Title: Small polar metabolites in raw spinach leaves (Spinacia oleracea)

Spinach from grocery stores was rinsed, chopped, freeze-dried and ground, then profiled by liquid chromatography–mass spectrometry in positive ion mode. This method targets small hydrophilic compounds such as amino acids, amines and vitamins. Spinach belongs to the Amaranthaceae, a family that accumulates glycine betaine as an osmoprotectant.

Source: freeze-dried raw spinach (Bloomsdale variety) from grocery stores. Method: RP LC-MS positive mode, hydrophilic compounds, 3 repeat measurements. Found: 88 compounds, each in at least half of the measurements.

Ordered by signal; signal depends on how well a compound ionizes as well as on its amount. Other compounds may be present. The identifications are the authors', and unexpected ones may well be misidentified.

rank,compound,found in
1,Betaine,3/3
2,Glutamine,3/3
3,Leucine,3/3
4,Isoleucine,3/3
5,Glutamic acid,3/3
6,Aspartic acid,3/3
7,Phenylalanine,3/3
8,Choline,3/3
9,Asparagine,3/3
10,Valine,3/3
11,Phosphocholine,3/3
12,Trigonelline,3/3
13,Arginine,3/3
14,Proline,3/3
15,Alanine,3/3
16,Phosphate,3/3
17,S-Methylmethionine,3/3
18,Serine,3/3
19,Tryptophan,3/3
20,Tyrosine,3/3
21,Methylphosphate,3/3
22,Threonine,3/3
23,Ascorbic acid,3/3
24,Lysine,3/3
25,Histamine,3/3
26,Methionine,3/3
27,Nicotianamine,3/3
28,Glycerophosphocholine,3/3
29,Adenosine,3/3
30,beta-Alanine,3/3
31,3-Methoxytyramine,3/3
32,Tyramine,3/3
33,N-Acetylproline,3/3
34,Glutathione,3/3
35,1-Methyladenine,3/3
36,Glutathione disulfide,3/3
37,DOPA,3/3
38,Saccharopine,3/3
39,Cysteine,3/3
40,Citrulline,3/3
41,5'-Methylthioadenosine,3/3
42,Methionine sulfoxide,3/3
43,N-Acetylglutamic acid,3/3
44,3-Phosphoglyceric acid,3/3
45,Cysteine-glutathione disulfide,3/3
46,Homoserine lactone,3/3
47,Thioproline,3/3
48,Glutamic acid gamma-methyl ester,3/3
49,Nicotinamide riboside,3/3
50,Ornithine,3/3
51,Glycerol 3-phosphate,3/3
52,N-Acetylglucosamine or N-Acetylgalactosamine,3/3
53,Pyridoxal,3/3
54,4-Guanidinobutanoic acid,3/3
55,S-Adenosylmethionine,3/3
56,Glycerophosphoethanolamine,3/3
57,Imidazoleacetic acid,3/3
58,Nicotinamide,3/3
59,Agmatine,3/3
60,Putrescine,3/3
61,Phenethylamine,3/3
62,N-Acetylarginine,3/3
63,N-Acetylasparagine,3/3
64,Spermidine,3/3
65,2-Hydroxyglutaric acid,3/3
66,N-Acetylserine,3/3
67,Thiamine,3/3
68,3-Ureidopropionic acid,3/3
69,1-Methyladenosine,3/3
70,Nicotinic acid,2/3
71,gamma-Glutamylcysteine,3/3
72,Tryptamine,3/3
73,N1-Acetylspermidine or N8-Acetylspermidine,3/3
74,3'-CMP,3/3
75,Cystine,3/3
76,gamma-Glutamylalanine,3/3
77,Dimethylethanolamine,3/3
78,Urocanic acid,3/3
79,Cytosine,3/3
80,Glycerophosphoserine (tentative),3/3
81,Kynurenine,3/3
82,Cysteinylglycine,3/3
83,N-Acetylmethionine sulfoxide,3/3
84,Cysteinesulfinic acid,3/3
85,N-alpha-Acetylornithine,3/3
86,2-Aminoheptanoic acid,2/3
87,2'-Deoxyadenosine,3/3
88,Glycylvaline,2/3

Glycine betaine outranks every other compound by a wide margin, in line with its role as the main compatible solute of spinach. Histamine, DOPA and 3-methoxytyramine are also detected among the amines.